# PLCL2 Inactive phospholipase C-like protein 2 in Homo sapiens

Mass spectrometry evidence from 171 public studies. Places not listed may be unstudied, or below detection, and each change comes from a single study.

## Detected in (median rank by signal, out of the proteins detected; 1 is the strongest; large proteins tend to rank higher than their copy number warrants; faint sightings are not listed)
- JSQ-3 cells | no. 360 of 3300 (1 study)
- SQ20B cells | no. 410 of 3200 (1 study)
- iPSC-derived cortical neurons | no. 890 of 4600 (1 study)
- prefrontal cortex | no. 1200 of 8500 (1 study)
- leukemic stem/progenitor cells | no. 1200 of 7800 (1 study)
- hCMEC/D3 cells | no. 990 of 3200 (1 study)
- mobilized peripheral blood CD34+ cells | no. 1600 of 8300 (1 study)
- white matter | no. 1500 of 6900 (1 study)
- perirhinal cortex | no. 1500 of 4900 (1 study)
- cerebellum | no. 1400 of 3700 (5 studies, 1100 to 2100)
- CA1 region of hippocampus | no. 1700 of 5300 (1 study)
- entorhinal cortex | no. 1600 of 4800 (1 study)
- hippocampal graft (Homo sapiens with Mus musculus) | no. 2000 of 7600 (1 study)
- cultured adipocytes | no. 2000 of 6000 (1 study)
- Purkinje cells | no. 1600 of 3400 (1 study)
- cerebral cortex | no. 2000 of 5500 (4 studies, 1300 to 2700)
- iPSC-derived cardioids | no. 1900 of 4600 (1 study)
- premotor cortex | no. 1700 of 3700 (1 study)
- temporal cortex | no. 2000 of 4800 (2 studies, 1900 to 2000)
- frontal cortex | no. 2000 of 5100 (2 studies, 1600 to 2500)
- left ventricle | no. 2400 of 6700 (2 studies, 2300 to 2500)
- SaOS-2 cells | no. 2500 of 7000 (1 study)
- hippocampus | no. 2000 of 4200 (3 studies, 1600 to 2400)
- HAP1 cells | no. 2600 of 7100 (9 studies, middle half 2200 to 3100)
- skeletal muscle | no. 2100 of 4900 (2 studies, 1400 to 2900)
- heart left ventricle | no. 2600 of 6800 (2 studies, 2000 to 3100)
- bone marrow plasma cells | no. 2400 of 5900 (1 study)
- monocyte-derived macrophages | no. 2500 of 5800 (2 studies, 1800 to 3100)
- blood neutrophils | no. 2100 of 4100 (5 studies, 1700 to 2400)
- RC-K8 cells | no. 3000 of 7800 (1 study)
- iPSC-derived neuronal cells | no. 3000 of 7600 (1 study)
- medulla oblongata | no. 1900 of 2900 (1 study)
- neutrophils | no. 1900 of 3100 (4 studies, 1100 to 2600)
- medulloblastoma | no. 3100 of 7700 (2 studies, 3000 to 3300)
- naive T cells | no. 2600 of 5400 (1 study)
- peripheral blood mononuclear cells | no. 2800 of 5900 (3 studies, 1900 to 3400)
- placenta barrier model | no. 3000 of 7000 (1 study)
- medulloblastoma tumor | no. 3300 of 8300 (1 study)
- memory T cells | no. 2800 of 5500 (1 study)
- LM3 cells | no. 2700 of 5300 (1 study)
- motor cortex | no. 2100 of 3000 (1 study)
- MM.1S cells | no. 3200 of 6900 (4 studies, 2700 to 4600)
- monocytes | no. 2200 of 3400 (1 study)
- brain | no. 3100 of 6300 (1 study)
- T cells | no. 2800 of 5100 (3 studies, 2600 to 3000)
- CD4+CCR6+ T cells | no. 2800 of 5000 (1 study)
- HPAC cells | no. 3100 of 6100 (1 study)
- pleura | no. 3000 of 5500 (1 study)
- JeKo-1 cells | no. 3000 of 5500 (1 study)
- OCI-Ly1 cells | no. 3700 of 7900 (1 study)
- cardiac organoids | no. 3400 of 6600 (1 study)
- substantia nigra | no. 3000 of 5000 (2 studies, 2900 to 3200)
- Huh7 cells | no. 4500 of 11000 (1 study)
- mesenchymal stem cells | no. 3600 of 6900 (2 studies, 3300 to 3900)
- pancreatic cancer cells | no. 3600 of 6300 (1 study)
- induced neurons | no. 3900 of 7000 (4 studies, 1700 to 4000)
- iPSC-derived neural cells | no. 4200 of 8300 (1 study)
- GAMG cells | no. 4000 of 7400 (1 study)
- iPSC-derived neurons | no. 4000 of 7500 (4 studies, 2400 to 4300)
- Ramos cells | no. 3900 of 6800 (1 study)
- right atrium | no. 3300 of 5200 (1 study)
- gingival fibroblasts (Homo sapiens with Human alphaherpesvirus 1) | no. 3400 of 5200 (1 study)
- OPM-2 cells | no. 4200 of 8100 (1 study)
- midbrain organoids | no. 3800 of 6300 (1 study)
- KBM-7 cells | no. 4100 of 7500 (1 study)
- Jurkat cells | no. 4200 of 7600 (4 studies, 3000 to 6000)
- A549 cells | no. 4200 of 7700 (2 studies, 3900 to 4600)
- iPSC-derived dopaminergic neurons | no. 4500 of 8800 (1 study)
- iPSC-derived microglia | no. 4100 of 6500 (1 study)
- HEK293 cells | no. 4700 of 8200 (9 studies, middle half 4500 to 5100)
- head and neck squamous cell carcinoma tumor | no. 5000 of 9200 (1 study)
- PC-3 cells | no. 4700 of 8300 (2 studies, 4400 to 5100)
- CD34+ hematopoietic stem/progenitor cells | no. 4400 of 7000 (1 study)
- Merkel cell carcinoma xenograft tumor (Homo sapiens with Mus musculus) | no. 5500 of 11000 (1 study)
- K562 cells | no. 4800 of 8100 (2 studies, 4300 to 5400)
- HEK293T cells | no. 4800 of 7600 (6 studies, 3500 to 6400)
- U-87 MG cells | no. 4900 of 7900 (2 studies, 4600 to 5200)
- pancreatic islets | no. 4700 of 6900 (1 study)
- JJN-3 cells | no. 5200 of 8400 (1 study)
- Flp-In T-REx 293 cells | no. 5300 of 8300 (1 study)
- SK-MEL-28 cells | no. 6100 of 11000 (1 study)
- induced pluripotent stem cells | no. 5600 of 8800 (2 studies, 4900 to 6300)
- NCI-H660 cells | no. 5900 of 9500 (1 study)
- Flp-In 293 cells | no. 5300 of 7700 (1 study)
- PSN1 cells | no. 5900 of 8900 (1 study)
- HEK293 Flp-In cells | no. 5700 of 8400 (1 study)
- iPSC-derived macrophages | no. 6100 of 9100 (1 study)
- 1321N1 cells | no. 7100 of 11000 (1 study)
- LS180 cells | no. 7200 of 11000 (1 study)
- HCT116 cells | no. 7300 of 11000 (1 study)

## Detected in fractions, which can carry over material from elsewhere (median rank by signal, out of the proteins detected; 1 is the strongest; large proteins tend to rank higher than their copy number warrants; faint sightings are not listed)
- plasma cells, cell surface | no. 320 of 3500 (1 study)
- brain white matter, myelin | no. 580 of 4600 (1 study)
- cerebral cortex, synaptoneurosomes | no. 880 of 5400 (1 study)
- angular gyrus, sarkosyl-insoluble fraction | no. 1200 of 7500 (1 study)

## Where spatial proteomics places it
- cytosol, including cytoskeleton | HCC827 cells, U251 cells
- plasma membrane (UniProt gives cytoplasm) | HEK293 cells, iNeurons
- cytosol | NCI-H2009 cells

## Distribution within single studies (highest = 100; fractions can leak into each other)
- HCC1937 cells 100, SK-BR-3 cells 61, BT-549 cells 53, HCC1569 cells 53, down to HCC70 cells 18
- Kasumi-9 cells 100, P30-OHKUBO cells 67, TALL-104 cells 61, MN-60 cells 47, down to ALL-PO cells 12
- white adipose tissue 100, adipocytes 78, stromal vascular fraction 42
- MIA PaCa-2 cells 100, HPAC cells 68, Panc 10.05 cells 5, AsPC-1 cells 3

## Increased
- cortical organoids (IDMA medium) vs undifferentiated iPSCs — 10-week cortical organoids differentiated from human induced pluripotent stem cells vs human induced pluripotent stem cells (UCLiOO017-A-1 line) — 20x (n=3)
- cortical organoids (BrainPhys medium) vs undifferentiated iPSCs — 10-week cortical organoids differentiated from human induced pluripotent stem cells vs human induced pluripotent stem cells (UCLiOO017-A-1 line) — 27x (n=3)
- covalent PIN1 inhibitor CL71 vs DMSO — cultured human cells — 1.3x (n=2)
- HSV-1 infection 48 h vs 0 h — human gingival fibroblasts cultured in vitro — 1.7x (n=3)
- HSV-1 infection 72 h vs 0 h — human gingival fibroblasts cultured in vitro — 1.8x (n=3)
- USP18 knockout vs wild type, both treated with IFN — human HAP1 cells — 1.8x (n=3)
- sodium butyrate plus IL-5 (5 days) vs undifferentiated — human HL-60 clone 15 cells — quantified only in Butyrate + IL-5 (n=4)
- Ngn2-induced neurons (18 days) vs hiPSCs — human hiPSC-derived Ngn2-induced neurons vs human hiPSCs — 8.8x (n=2)
- day 2 vs day 0 of neuronal differentiation — H9 human embryonic stem cells differentiating into induced neurons by NGN2 induction — 1.6x (n=2)
- day 4 vs day 0 of neuronal differentiation — H9 human embryonic stem cells differentiating into induced neurons by NGN2 induction — 2.3x (n=2)
- day 6 vs day 0 of neuronal differentiation — H9 human embryonic stem cells differentiating into induced neurons by NGN2 induction — 1.9x (n=2)
- day 8 vs day 0 of neuronal differentiation — H9 human embryonic stem cells differentiating into induced neurons by NGN2 induction — 1.7x (n=2); this study has 2 more such comparisons
- 9 days of differentiation vs undifferentiated iPSCs — human iPSC-derived NGN2-induced glial-free excitatory neurons (igNeurons) differentiated from iPSCs — 9.9x (n=3)
- day 40 neurons vs undifferentiated iPSCs — human iPSC-derived NGN2-induced glial-free excitatory neurons (igNeurons) differentiated from iPSCs — 1.7x (n=3)
- day 7 of neuronal induction vs undifferentiated iPSCs — human iPSC-derived cells carrying doxycycline-inducible NGN2, cultured feeder-free — 6.1x (n=3)
- day 14 of neuronal induction vs undifferentiated iPSCs — human iPSC-derived cells carrying doxycycline-inducible NGN2, cultured feeder-free — 4.6x (n=3)
- iPSC 201B7 vs parental dermal fibroblasts — human induced pluripotent stem cells 201B7 vs human dermal fibroblasts HDF1388 in culture — 1.6x (n=3)
- day 3 of neuronal differentiation vs undifferentiated iPSCs — human KOLF2.1J iPSCs differentiated into neurons in culture — 1.5x (n=5)
- day 7 of neuronal differentiation vs undifferentiated iPSCs — human KOLF2.1J iPSCs differentiated into neurons in culture — 4x (n=5)
- day 10 of neuronal differentiation vs undifferentiated iPSCs — human KOLF2.1J iPSCs differentiated into neurons in culture — 4.6x (n=5)
- day 14 of neuronal differentiation vs undifferentiated iPSCs — human KOLF2.1J iPSCs differentiated into neurons in culture — 4.2x (n=5); this study has 2 more such comparisons
- day 5 vs day 0 of doxycycline-induced NGN3 differentiation — human NGN3-inducible iPSC-derived neurons (NGN3m line) differentiated in culture — quantified only in Day 5 (n=3)
- day 5 vs day 3 of doxycycline-induced NGN3 differentiation — human NGN3-inducible iPSC-derived neurons (NGN3m line) differentiated in culture — 2.4x (n=3)
- 10 µM TCBPA vs DMSO (8 days) — in vitro differentiated human SGBS adipocytes — 1.5x (n=4)
- day 90 vs day 60 — intact dorsal forebrain-enriched telencephalic organoids grown from human H9 embryonic stem cells — 1.4x (n=3)
- H2O2 (20 min) vs untreated — chromatin fraction of human U2OS cells — 1.5x (n=4)
- H2O2 (60 min) vs untreated — chromatin fraction of human U2OS cells — 1.8x (n=4)

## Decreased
- EBV infection (2 days) vs uninfected — primary B cells isolated from human peripheral blood and cultured — 1.4x (n=3)
- EBV infection (4 days) vs uninfected — primary B cells isolated from human peripheral blood and cultured — 1.7x (n=3)
- EBV infection (7 days) vs uninfected — primary B cells isolated from human peripheral blood and cultured — 1.8x (n=3)
- EBV infection (14 days) vs uninfected — primary B cells isolated from human peripheral blood and cultured — 1.6x (n=3)
- EBV infection (28 days) vs uninfected — primary B cells isolated from human peripheral blood and cultured — 1.4x (n=3)
- c9+FTLD-TDP vs healthy control — brain tissue from human donors — 2.1x (n=10)
- Alzheimer's disease (Braak 4-6) vs non-demented controls (Braak 0-3) — frontal cortex tissue homogenates from human donors — 1.8x (n=30)
- cerebral amyloid angiopathy vs non-demented controls (Braak 0-3) — frontal cortex tissue homogenates from human donors — 2.3x (n=5)
- auxin-induced UPF1 depletion (15 h) vs DMSO — human HCT116 cells with auxin-inducible degron-tagged UPF1 — 1.8x (n=5)
- auxin-induced UPF1 depletion (24 h) vs DMSO — human HCT116 cells with auxin-inducible degron-tagged UPF1 — 2.9x (n=4)
- HBO1 overexpression vs empty vector — human HEK293T cells — quantified only in vector control (n=3)
- AIFM1 knockout vs wild type — AIFM1 complex size-exclusion fractions (100-200 kDa) of lysates from human HEK293T cells — quantified only in Wild type (n=4)
- MG132 vs DMSO in complete medium — human HEK293T cells — 2.1x (n=4)
- MG132 vs DMSO in cysteine-free medium — human HEK293T cells — 2x (n=4)
- replicative senescent vs proliferative, both ATP-supplemented — NP-40-insoluble fraction of human IMR90 lung fibroblasts — 1.7x (n=4)
- day 15 vs day 9 of differentiation — human iPSC-derived NGN2-induced glial-free excitatory neurons (igNeurons) differentiated from iPSCs — 1.6x (n=3)
- day 21 vs day 15 of differentiation — human iPSC-derived NGN2-induced glial-free excitatory neurons (igNeurons) differentiated from iPSCs — 1.6x (n=3)
- iPSC-derived endothelial cells (day 21) vs undifferentiated iPSCs — human iPSC-derived endothelial cells vs human induced pluripotent stem cells — quantified only in iPSC (n=3)
- HSV-1 (MOI 0.1, 5 days) vs mock infection — human iPSC-derived (KOLF2.1J) neurons differentiated for 21 days — 1.8x (n=3)
- HSV-1 (MOI 1, 5 days) vs mock infection — human iPSC-derived (KOLF2.1J) neurons differentiated for 21 days — 2x (n=3)
- 4 days vs 0 min of differentiation — human pluripotent stem cells differentiating into cerebral organoids — 2.3x (n=4)
- 8 days vs 0 min of differentiation — human pluripotent stem cells differentiating into cerebral organoids — 3x (n=4)

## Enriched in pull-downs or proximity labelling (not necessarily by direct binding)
- EPHB6-BirA*-FLAG pull-down vs YFP-BirA*-FLAG control — streptavidin pull-downs from human Flp-In T-REx HEK293 cells expressing BirA* fusion proteins, treated with tetracycline and biotin — quantified only in EPHB6 bait (n=3)

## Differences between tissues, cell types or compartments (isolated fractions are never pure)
- primary adipocytes vs stromal vascular fraction — Homo sapiens — 1.8x higher (n=7)
- nucleus vs cytosol, resting cells — Homo sapiens CD4+ T cells — 4.9x lower (n=3)
- membrane/organelle fraction vs cytosol, resting cells — Homo sapiens CD4+ T cells — 2.3x lower (n=3)
- neurites vs somata, wild-type ZNF804A — Homo sapiens iPSC-derived cortical neurons — 2.1x higher (n=5)
- 30,000 g pellet vs 10,000 g pellet — extracellular vesicles from conditioned medium of human Jurkat cells — 2.1x higher (n=3)
- whole adipose tissue vs stromal vascular fraction — Homo sapiens — 2.4x higher (n=7)

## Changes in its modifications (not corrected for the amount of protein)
- S1113 phosphorylation (Q9UPR0): 30 min anti-IgM stimulation vs unstimulated, both with DMSO solvent — human BL-2 Burkitt lymphoma cells — 1.9x higher (n=2)
- S1113 phosphorylation (Q9UPR0): 10% serum (10 min) vs untreated — human cardiac myocytes (HCM) in culture — 1.8x higher (n=4)
- S1113 phosphorylation (Q9UPR0): advanced heart failure vs non-failing control — left ventricle myocardium of adult humans — 2.5x lower (n=8)
- S1113 phosphorylation (Q9UPR0): activation for 18 h vs unstimulated — human Jurkat T cells — 1.8x lower (n=3)
- S1113 phosphorylation (Q9UPR0): cisplatin for 24 h vs untreated, V5-CT45 cells — human OVCAR5 ovarian cancer cells — 2.8x lower (n=4)
- S1113 phosphorylation (Q9UPR0): 4 days vs 0 min of differentiation — human pluripotent stem cells differentiating into cerebral organoids — 2.3x lower (n=4)
- S1113 phosphorylation (Q9UPR0): 8 days vs 0 min of differentiation — human pluripotent stem cells differentiating into cerebral organoids — 2.4x lower (n=4)
- S123 phosphorylation (Q9UPR0): 30 min anti-IgM stimulation vs unstimulated, both with DMSO solvent — human BL-2 Burkitt lymphoma cells — 2.3x higher (n=2)
- S17 phosphorylation (Q9UPR0): ZNF217 knockout vs wild type — human RC-K8 lymphoma cell clones — 1.9x higher (n=4)
- S17 phosphorylation (Q9UPR0): DYRK1A(WT)-SFB overexpression vs parental — human RPE-1 retinal pigment epithelial cells — 2.3x lower (n=4)
- S17 phosphorylation (Q9UPR0): kinase-dead DYRK1A(K188R)-SFB vs wild-type DYRK1A-SFB overexpression — human RPE-1 retinal pigment epithelial cells — 2.5x higher (n=4)
- S17 phosphorylation (Q9UPR0): SCF (8 min) vs untreated — human skin-derived mast cells cultured from skin — 2.6x higher (n=3)
- S17 phosphorylation (Q9UPR0): SCF (30 min) vs untreated — human skin-derived mast cells cultured from skin — 2.9x higher (n=3)
- S17 phosphorylation (Q9UPR0): SCF (8 min) vs untreated — human skin-derived mast cells cultured from foreskin tissue — 2.6x higher (n=3)
- S17 phosphorylation (Q9UPR0): SCF (30 min) vs untreated — human skin-derived mast cells cultured from foreskin tissue — 2.9x higher (n=3)
- S17 phosphorylation (Q9UPR0): 4 days vs 0 min of differentiation — human pluripotent stem cells differentiating into cerebral organoids — 3.4x lower (n=4)
- S17 phosphorylation (Q9UPR0): 8 days vs 0 min of differentiation — human pluripotent stem cells differentiating into cerebral organoids — 3.4x lower (n=4)
- S71 phosphorylation (Q9UPR0): 30 min anti-IgM stimulation vs unstimulated, both with DMSO solvent — human BL-2 Burkitt lymphoma cells — 2.8x lower (n=2)
- S71 phosphorylation (Q9UPR0): 4 days vs 0 min of differentiation — human pluripotent stem cells differentiating into cerebral organoids — 4.6x lower (n=4)
- S71 phosphorylation (Q9UPR0): 8 days vs 0 min of differentiation — human pluripotent stem cells differentiating into cerebral organoids — 4x lower (n=4)
- T121 phosphorylation (Q9UPR0): 30 min anti-IgM stimulation vs unstimulated, both with DMSO solvent — human BL-2 Burkitt lymphoma cells — 3.1x higher (n=2)
- T121 phosphorylation (Q9UPR0): 10% serum (10 min) vs untreated — human cardiac myocytes (HCM) in culture — 15x higher (n=4)
- T584 phosphorylation (Q9UPR0): z-VAD-FMK added to carfilzomib vs carfilzomib alone — human MM.1S multiple myeloma cells — 1.8x lower (n=3)
- T584 phosphorylation (Q9UPR0): DYRK1B-SFB overexpression (doxycycline, 36 h) vs DYRK1B control line — human RPE1 epithelial cells — 1.5x higher (n=2)
- T584 phosphorylation (Q9UPR0): DYRK1A(WT)-SFB overexpression vs parental — human RPE-1 retinal pigment epithelial cells — 1.5x lower (n=4)